P0460C04.33-1 (V-type proton ATPase subunit a) in Oryza sativa

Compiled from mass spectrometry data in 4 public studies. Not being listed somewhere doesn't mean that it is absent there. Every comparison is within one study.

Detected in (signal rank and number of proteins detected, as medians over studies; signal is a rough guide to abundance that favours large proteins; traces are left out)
- leaf [#4000 of 7500 (3 studies, 3600 to 5100)]

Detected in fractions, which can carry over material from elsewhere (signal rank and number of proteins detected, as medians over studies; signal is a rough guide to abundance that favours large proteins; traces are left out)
- leaf sheath, plasma membrane [#560 of 1900 (1 study)]

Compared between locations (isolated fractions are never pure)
- seed vs leaf — Oryza sativa — 1.8× lower (n=3)